## Effect of the CLK inhibitor T-025 on the SRSF7-GFP interactome in human MDA-MB-231 breast cancer cells

T-025 is a small-molecule inhibitor of the Cdc2-like kinases (CLKs). CLKs phosphorylate the arginine/serine-rich domains of SR splicing factors, which controls their release from nuclear speckles and their recruitment to sites of splicing. MDA-MB-231 triple-negative breast cancer cells expressing SRSF7-GFP from its own regulatory elements were treated for 24 h with 1 µM T-025 or with 0.1% DMSO. SRSF7-GFP and its associated proteins were then captured on GFP-Trap beads.

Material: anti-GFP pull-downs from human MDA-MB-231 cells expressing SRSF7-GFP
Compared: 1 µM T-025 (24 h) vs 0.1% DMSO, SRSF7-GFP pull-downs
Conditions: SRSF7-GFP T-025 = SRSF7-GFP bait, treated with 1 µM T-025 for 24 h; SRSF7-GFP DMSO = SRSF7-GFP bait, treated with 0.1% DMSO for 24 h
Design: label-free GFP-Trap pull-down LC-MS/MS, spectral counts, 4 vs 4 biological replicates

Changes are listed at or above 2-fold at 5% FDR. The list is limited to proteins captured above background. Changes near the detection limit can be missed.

Of 2138 proteins tested, 10 were higher and 21 lower in “SRSF7-GFP T-025” than in “SRSF7-GFP DMSO”.

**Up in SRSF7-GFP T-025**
symbol,accession,protein_name,fold,q
CLK3,P49761,Dual specificity protein kinase CLK3,3.3-fold,0.002
RBBP6,Q7Z6E9,E3 ubiquitin-protein ligase RBBP6,2.8-fold,0.0002
SRSF2,Q01130,Serine/arginine-rich splicing factor 2,2.8-fold,0.02
TRA2B,P62995,Transformer-2 protein homolog beta,2.7-fold,0.0002
SRSF4,Q08170,Serine/arginine-rich splicing factor 4,2.6-fold,0.03
SRSF11,Q05519,Serine/arginine-rich splicing factor 11,2.6-fold,0.02
DDX46,Q7L014,Probable ATP-dependent RNA helicase DDX46,2.3-fold,0.004
SRSF6,Q13247,Serine/arginine-rich splicing factor 6,2.2-fold,0.01
SRRM2,Q9UQ35,Serine/arginine repetitive matrix protein 2,2.1-fold,0.0002
CLK1,P49759,Dual specificity protein kinase CLK1,2.1-fold,0.05

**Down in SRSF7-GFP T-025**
gene,protein_id,description,fold,q
TASOR,Q9UK61,Protein TASOR,14-fold,0.003
ESS2,Q96DF8,Splicing factor ESS-2 homolog,7.2-fold,0.02
RBM6,P78332,RNA-binding protein 6,6.3-fold,0.05
CHD1,O14646,Chromodomain-helicase-DNA-binding protein 1,6.2-fold,0.03
DDX27,Q96GQ7,Probable ATP-dependent RNA helicase DDX27,4.9-fold,0.03
DDX24,Q9GZR7,ATP-dependent RNA helicase DDX24,4.6-fold,0.03
CHD2/CHD9/CHD6/…,O14647,Chromodomain-helicase-DNA-binding protein 2,4.5-fold,0.01
ZCCHC8,Q6NZY4,Zinc finger CCHC domain-containing protein 8,4.4-fold,0.01
CCAR1,Q8IX12,Cell division cycle and apoptosis regulator protein 1,4-fold,0.002
RBM7,Q9Y580,RNA-binding protein 7,3.6-fold,0.006
DDX54,Q8TDD1,ATP-dependent RNA helicase DDX54,3.4-fold,0.01
DHX8,Q14562,ATP-dependent RNA helicase DHX8,3.3-fold,0.01
SUPT6H,Q7KZ85,Transcription elongation factor SPT6,3.3-fold,0.03
SETD2,Q9BYW2,Histone-lysine N-methyltransferase SETD2,3.3-fold,0.005
PLRG1,O43660,Pleiotropic regulator 1,3-fold,0.04
POLR2A,P24928,DNA-directed RNA polymerase II subunit RPB1,2.8-fold,0.008
DDX50,Q9BQ39,ATP-dependent RNA helicase DDX50,2.8-fold,0.005
SLTM,Q9NWH9,SAFB-like transcription modulator,2.5-fold,0.003
SCAF1,Q9H7N4,"Splicing factor, arginine/serine-rich 19",2.4-fold,0.01
MTREX,P42285,Exosome RNA helicase MTR4,2.1-fold,0.04
POLR2B,P30876,DNA-directed RNA polymerase II subunit RPB2,2-fold,0.03

After CLK inhibition, SRSF7 co-purifies more with other SR and SR-related proteins (SRSF2, SRSF4, SRSF6, SRSF11, TRA2B, SRRM2) and with the kinases CLK1 and CLK3. This fits retention of SR proteins together in nuclear speckles. Associations fall with several RNA helicases (DDX24, DDX27, DDX50, DDX54, DHX8), nuclear exosome cofactors (MTREX, ZCCHC8, RBM7) and RNA polymerase II subunits (POLR2A, POLR2B), and these changes describe co-purification rather than cellular protein levels.